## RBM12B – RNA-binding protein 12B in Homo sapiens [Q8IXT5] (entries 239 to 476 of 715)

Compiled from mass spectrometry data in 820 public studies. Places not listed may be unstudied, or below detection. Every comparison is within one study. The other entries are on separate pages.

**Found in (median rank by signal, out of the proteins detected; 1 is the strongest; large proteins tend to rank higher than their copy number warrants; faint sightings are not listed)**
* SNU-C5 cells: #2600 of 8000 (1 study)
* testis: #2200 of 5700 (1 study)
* telencephalic organoids: #2200 of 5900 (1 study)
* ChiPS4 cells: #1800 of 3900 (1 study)
* LS174T cells: #2300 of 6000 (1 study)
* KM12 cells: #2200 of 5500 (2 studies, 1900 to 2400)
* 451Lu cells: #1900 of 4000 (1 study)
* Kasumi-1 cells: #2100 of 5200 (2 studies, 2000 to 2200)
* A549 cells (Homo sapiens with Influenza A virus): #2500 of 7100 (4 studies, 1200 to 2900)
* MOLM-13 cells: #2300 of 5800 (3 studies, 2200 to 3100)
* iPSC-derived midbrain progenitor cells: #2400 of 6700 (1 study)
* GP2d cells: #2300 of 6200 (1 study)
* THP-1 cells: #2100 of 5000 (14 studies, middle half 1600 to 2400)
* 293T cells (Homo sapiens with Severe acute respiratory syndrome coronavirus 2): #2600 of 7600 (1 study)
* breast tumor: #2000 of 4700 (4 studies, 1200 to 2900)
* H1299 cells: #2500 of 7300 (3 studies, 1900 to 3900)
* MelJuSo cells: #2100 of 5000 (2 studies, 1600 to 2600)
* RT-112 cells: #1500 of 2600 (1 study)
* iPSC-derived myoblasts: #2300 of 5700 (1 study)
* NB4 cells: #2300 of 6000 (1 study)
* lymphoma cell lines: #2900 of 9100 (1 study)
* A549-ACE2 cells: #2300 of 5700 (3 studies, 1200 to 2600)
* NBL-S cells: #1900 of 3900 (1 study)
* RPE1 cells: #2200 of 5100 (2 studies, 1700 to 2700)
* CD4+CCR6+ T cells: #2100 of 5000 (1 study)
* iPSC-derived cardiomyocytes: #2400 of 6200 (5 studies, 1900 to 2800)
* pluripotent stem cells: #2300 of 5600 (1 study)
* mobilized peripheral blood CD34+ cells: #2800 of 8300 (1 study)
* PC-3 cells: #2300 of 5800 (8 studies, middle half 2200 to 2600)
* CHLA-266 cells: #1600 of 2700 (1 study)
* metastatic tumor: #1400 of 2100 (1 study)
* foreskin fibroblasts: #2100 of 4900 (2 studies, 1600 to 2700)
* THP-1 macrophages: #2300 of 5500 (5 studies, 1900 to 3200)
* H4 cells: #2200 of 5100 (1 study)
* metastatic pancreatic ductal adenocarcinoma tumor: #2600 of 7000 (1 study)
* SEM cells: #2800 of 8100 (1 study)
* LS1034 cells: #2700 of 7900 (1 study)
* HepG2 cells: #2600 of 7000 (16 studies, middle half 2000 to 3400)
* HaCaT cells: #2800 of 8400 (3 studies, 1400 to 4000)
* kidney tubulointerstitium: #2500 of 6800 (1 study)
* OE33 cells: #2100 of 4600 (2 studies, 2000 to 2100)
* synovial membrane: #2600 of 7000 (1 study)
* HFF-1 cells (Homo sapiens with Human betaherpesvirus 5): #2200 of 5100 (1 study)
* low-grade serous ovarian cancer cells: #1800 of 3400 (1 study)
* MM.1S cells: #2600 of 6800 (5 studies, 1800 to 3700)
* fibroblastic foci: #1600 of 2700 (1 study)
* pancreas: #2500 of 6300 (2 studies, 1400 to 3600)
* Huh7 cells (Homo sapiens with Severe acute respiratory syndrome coronavirus 2): #2400 of 5900 (2 studies, 2200 to 2600)
* SD-1 cells: #2400 of 5700 (1 study)
* H460 cells: #2200 of 4800 (2 studies, 2000 to 2300)
* SK-N-SH cells: #1800 of 3300 (1 study)
* Ewing sarcoma cells: #2700 of 7300 (1 study)
* UT-7 cells: #2400 of 5900 (1 study)
* stem cell-derived islets: #2200 of 4700 (1 study)
* trophectoderm-like cells: #3000 of 8600 (1 study)
* SUM159PT cells: #2500 of 6000 (4 studies, 1700 to 2900)
* pleura: #2400 of 5500 (1 study)
* Jurkat cells: #2600 of 6500 (9 studies, middle half 1800 to 2800)
* SK-N-SH cells (Homo sapiens with West Nile virus): #1800 of 3200 (1 study)
* A549 cells: #2700 of 6700 (22 studies, middle half 2500 to 3000)
* memory T cells: #2400 of 5500 (1 study)
* KM12L4a cells: #2400 of 5600 (1 study)
* SW1463 cells: #3000 of 8600 (1 study)
* valve interstitial cells: #2900 of 7600 (1 study)
* teratoma: #1900 of 3400 (1 study)
* SKOV3-IP1 cells: #2600 of 6300 (1 study)
* LN-229 cells: #1800 of 2900 (1 study)
* SK-MEL-147 cells: #2900 of 8000 (1 study)
* HFFF-TERT fibroblasts (Homo sapiens with human cytomegalovirus): #2500 of 5800 (1 study)
* OCI-AML5 cells: #2500 of 5900 (1 study)
* LPS141 cells: #2700 of 6600 (1 study)
* NIH:OVCAR-3 cells: #2300 of 4900 (1 study)
* Calu-3 cells (Homo sapiens with Severe acute respiratory syndrome coronavirus 2): #2900 of 7400 (3 studies, 2200 to 2900)
* SK-N-SH cells (Homo sapiens with Japanese encephalitis virus): #1900 of 3200 (1 study)
* monocyte-derived macrophages: #2500 of 5500 (2 studies, 2300 to 2700)
* PNT1A cells: #2400 of 5300 (1 study)
* neural stem cell spheroids: #1700 of 2600 (1 study)
* RPMI-8226 cells: #2600 of 6200 (2 studies, 2200 to 3100)
* chronic lymphocytic leukemia cells: #2100 of 3800 (3 studies, 1400 to 2300)
* leukemic stem/progenitor cells: #3000 of 7800 (1 study)
* brain: #2600 of 5700 (2 studies, 2300 to 2800)
* low-grade serous ovarian carcinoma cell lines: #2500 of 5500 (1 study)
* articular chondrocytes: #2900 of 7200 (1 study)
* DU145 cells: #2700 of 6200 (2 studies, 2600 to 2800)
* intrahepatic cholangiocarcinoma cell lines: #1800 of 2700 (1 study)
* mesangial cells: #2800 of 6800 (1 study)
* Purkinje cells: #2000 of 3400 (1 study)
* OKF6/TERT1 cells: #2200 of 4100 (1 study)
* liver spheroids: #2700 of 5900 (1 study)
* SKM-1 cells: #2700 of 6000 (1 study)
* QBI-293 cells: #2900 of 7000 (1 study)
* KURAMOCHI cells: #2500 of 5100 (1 study)
* MV4-11 cells: #2800 of 6300 (4 studies, 2300 to 3000)
* PL-21 cells: #2600 of 5700 (1 study)
* SK-OV-3 cells: #2400 of 4900 (2 studies, 1900 to 2900)
* dermal fibroblasts: #2700 of 5900 (5 studies, 2600 to 4600)
* K029A cells: #2800 of 6600 (1 study)
* HPAF-II cells: #2400 of 4900 (1 study)
* DKFZ-BT66 cells: #2600 of 5700 (1 study)
* BLM cells: #3100 of 7700 (1 study)
* iPSC-derived microglia: #2900 of 6700 (2 studies, 2500 to 3200)
* bone marrow stromal stem cells: #2100 of 3700 (1 study)
* JHOC-5 cells: #2900 of 6900 (2 studies, 2700 to 3100)
* OMM2.5 cells: #2000 of 3400 (1 study)
* CD4+ T cells: #3100 of 7700 (2 studies, 1500 to 4700)
* Caco-2 cells (Homo sapiens with Severe acute respiratory syndrome coronavirus 2): #2500 of 5200 (3 studies, 2100 to 2800)
* HUVEC: #3200 of 8500 (3 studies, 2500 to 3600)
* RS4;11 cells: #2700 of 5800 (1 study)
* U251 cells: #2900 of 6600 (2 studies)
* cardiac organoids: #2600 of 5200 (2 studies, 2300 to 2800)
* skeletal muscle fibers: #2000 of 3200 (1 study)
* cardiac microtissues: #1900 of 2800 (1 study)
* SK-N-SH cells (Homo sapiens with Severe acute respiratory syndrome coronavirus 2): #2400 of 4600 (1 study)
* mesenchymal stem cells: #3000 of 6900 (2 studies, 1500 to 4400)
* bronchial epithelial cells (Homo sapiens with Severe acute respiratory syndrome-related coronavirus): #2600 of 5400 (1 study)
* colon goblet cells: #2900 of 6800 (1 study)
* Capan-2 cells: #2500 of 4900 (1 study)
* LM3 cells: #2600 of 5300 (1 study)
* HD-MB03 cells: #2400 of 4300 (2 studies, 1900 to 2900)
* DKFZ-BT40 cells: #2700 of 5600 (1 study)
* H1975 cells: #2000 of 3000 (1 study)
* HK-2 cells (Homo sapiens with Severe acute respiratory syndrome coronavirus 2): #2400 of 4300 (1 study)
* HPNE cells: #2500 of 4900 (1 study)
* KM12SM cells: #3000 of 6700 (1 study)
* patient-derived glioblastoma cells: #2300 of 4100 (1 study)
* PeTa cells: #2200 of 3700 (1 study)
* SW1990 cells: #3000 of 7000 (1 study)
* Mono-Mac-6 cells: #2800 of 6000 (1 study)
* QH cells: #2200 of 3500 (1 study)
* Burkitt lymphoma tumor: #2500 of 4900 (1 study)
* breast: #3000 of 6600 (2 studies, 1900 to 4000)
* peripheral blood leukocytes: #2300 of 4100 (1 study)
* stem cell-derived cardiomyocyte aggregates: #2300 of 4000 (1 study)
* BJ-5ta cells: #2900 of 6400 (1 study)
* dermal microvascular endothelial cells: #3000 of 6700 (2 studies, 2800 to 3100)
* brain microvascular endothelial cells: #2600 of 5100 (4 studies, 2100 to 3600)
* adrenal gland: #3000 of 6900 (2 studies, 2800 to 3300)
* melanoma: #2900 of 6100 (2 studies, 2600 to 3100)
* cancer-associated fibroblasts: #3000 of 6700 (2 studies, 2600 to 3400)
* ovarian tumor: #3100 of 7300 (3 studies, 2200 to 5900)
* tumor: #2900 of 6200 (1 study)
* skin fibroblasts: #2800 of 5700 (3 studies, 2300 to 4800)
* ovarian carcinoma: #2500 of 4400 (1 study)
* lung: #3500 of 8800 (3 studies, 1400 to 4000)
* Caco-2 cells: #2900 of 6000 (4 studies, 2500 to 3500)
* colorectal cancer organoids: #3000 of 6300 (2 studies, 2400 to 3500)
* HFFF-TERT fibroblasts (Homo sapiens with Human betaherpesvirus 5): #3100 of 7000 (2 studies, 3100 to 3200)
* kidney tubules: #2600 of 5000 (1 study)
* LUHMES cells: #2600 of 4700 (2 studies, 2500 to 2600)
* BT-474 cells: #2800 of 5600 (3 studies, 870 to 3200)
* MM6 cells: #2900 of 5900 (1 study)
* hepatocytes: #2700 of 5200 (1 study)
* MCF10A cells: #3200 of 7200 (5 studies, 3000 to 4000)
* pericytes: #3000 of 6500 (1 study)
* liver sinusoidal endothelial cells: #3100 of 6800 (1 study)
* SW620 cells: #3100 of 6800 (3 studies, 3100 to 3200)
* pancreatic islets: #2900 of 5800 (2 studies, 2400 to 3300)
* brainstem organoids: #2000 of 3000 (1 study)
* AsPC-1 cells: #3100 of 6700 (1 study)
* hCMEC/D3 cells: #2800 of 5500 (2 studies, 2100 to 3600)
* NCI-H1975 cells: #3400 of 7900 (1 study)
* NCI-H292 cells: #2900 of 6000 (1 study)
* skin: #2800 of 5200 (1 study)
* A549 cells (Homo sapiens with Severe acute respiratory syndrome coronavirus 2): #3000 of 6000 (2 studies, 2800 to 3100)
* MIA PaCa-2 cells: #3000 of 6100 (7 studies, 2200 to 3200)
* Panc-1 cells: #3100 of 6600 (5 studies, 2800 to 4600)
* PLB-985 cells: #2900 of 5900 (1 study)
* B cells: #2700 of 4900 (2 studies, 1600 to 3700)
* pancreatic duct-like organoids: #2800 of 5200 (2 studies, 2600 to 2900)
* pancreatic tumor: #3500 of 8200 (2 studies, 3200 to 3800)
* NCI-H2030 cells: #2900 of 5600 (2 studies, 2700 to 3000)
* liver: #2800 of 5100 (5 studies, 2500 to 5100)
* A673 cells: #3000 of 5900 (2 studies, 2200 to 3700)
* urothelial tumoroids: #2400 of 3800 (1 study)
* AMO-1 cells: #2800 of 5300 (1 study)
* bronchial epithelial cells (Homo sapiens with Severe acute respiratory syndrome coronavirus 2): #2800 of 5400 (1 study)
* HFF-1 cells: #3300 of 7200 (2 studies, 2400 to 4200)
* nasal epithelium ALI culture (Homo sapiens with Severe acute respiratory syndrome coronavirus 2): #2600 of 4300 (1 study)
* DLD-1 cells: #2700 of 4600 (5 studies, 1500 to 3100)
* blood neutrophils: #2600 of 4500 (2 studies, 2400 to 2800)
* choroid plexus organoids: #3100 of 6300 (1 study)
* HT-29 cells: #3400 of 7500 (5 studies, 1900 to 4000)
* nasal epithelium ALI culture: #2600 of 4300 (1 study)
* OVSAHO cells: #2800 of 5000 (1 study)
* SK-MEL-239 cells: #2700 of 4700 (1 study)
* iPSC-derived dopaminergic neurons: #3700 of 8800 (1 study)
* urothelial cells (Homo sapiens with BK polyomavirus): #3500 of 7500 (1 study)
* cerebellum: #2400 of 3500 (2 studies, 2200 to 2500)
* hepatic stellate cells: #3200 of 6400 (1 study)
* organotypic epidermis: #3300 of 6700 (1 study)
* brain endothelial cells: #3700 of 8500 (1 study)
* aortic endothelial cells: #3800 of 8600 (1 study)
* HUVEC-CS cells: #3100 of 5900 (1 study)
* renal proximal tubular epithelial cells: #3500 of 7500 (1 study)
* urothelial cells: #3500 of 7500 (1 study)
* entorhinal cortex: #2800 of 4800 (1 study)
* H9 embryonic stem cells: #2700 of 4600 (1 study)
* JeKo-1 cells: #3000 of 5500 (1 study)
* AC16 cells (Homo sapiens with Severe acute respiratory syndrome coronavirus 2): #2700 of 4400 (1 study)
* pericytes (Homo sapiens with Severe acute respiratory syndrome coronavirus 2): #3300 of 6500 (1 study)
* bronchial epithelial cells: #3000 of 5500 (1 study)
* endometrium: #2600 of 4000 (1 study)
* pericytes (Homo sapiens with Human immunodeficiency virus 1 with Severe acute respiratory syndrome coronavirus 2): #3300 of 6500 (1 study)
* sperm: #3400 of 6800 (2 studies, 2200 to 4600)
* tumor pericytes: #3100 of 5600 (1 study)
* SW480 cells: #3400 of 6900 (7 studies, 2100 to 4700)
* prostate cancer organoids: #3500 of 7100 (1 study)
* SK-HEP-1 cells: #2500 of 3600 (1 study)
* MRC-5 cells (Homo sapiens with Simian adenovirus Y25 with Severe acute respiratory syndrome coronavirus 2): #3200 of 5900 (1 study)
* A431/CCKBR cells: #2500 of 3500 (1 study)
* Huh7 xenograft tumor (Homo sapiens with Mus musculus): #2800 of 4400 (1 study)
* iPSC-derived cardiomyocyte differentiation culture: #2700 of 4400 (1 study)
* SCC13 cells: #2700 of 4400 (1 study)
* renal proximal tubular epithelial cells (Homo sapiens with BK polyomavirus): #3600 of 7500 (1 study)
* CD8+ CAR-T cells: #3300 of 6400 (1 study)
* CaOV3 cells: #3000 of 5000 (1 study)
* MRC-5 cells: #3200 of 5900 (1 study)
* HLE-B3 cells: #2900 of 4600 (1 study)
* bladder cancer cell lines: #2900 of 4900 (1 study)
* CD34+ hematopoietic stem/progenitor cells: #3500 of 7000 (1 study)
* keratinocytes: #2700 of 4200 (1 study)
* granulosa cells: #3100 of 5200 (2 studies, 3000 to 3100)
* limbal epithelial stem cells: #2700 of 4100 (1 study)
* kidney: #3100 of 5200 (2 studies, 2600 to 3600)
* lung endothelial cells: #4000 of 8500 (1 study)
* OECM-1 cells: #3500 of 6700 (1 study)
* craniopharyngioma: #3200 of 5300 (1 study)
* iPSC-derived macrophages: #4200 of 9100 (1 study)
* SCaBER cells: #3200 of 5400 (1 study)
* SaOS-2 cells: #3200 of 5400 (2 studies, 2500 to 3900)
* kidney endothelial cells: #4000 of 8500 (1 study)
* HMy2.C1R cells: #3800 of 7700 (1 study)
* vertebra bone marrow: #3200 of 5400 (1 study)
* KM12C cells: #3600 of 6800 (1 study)
* T cells: #2800 of 4000 (3 studies, 2300 to 3400)
* exocrine pancreas parenchyma: #3400 of 5900 (1 study)
* MFM223 and MDA-MB-231 cells: #3700 of 6900 (1 study)
* cardiac endothelial cells: #4100 of 8400 (1 study)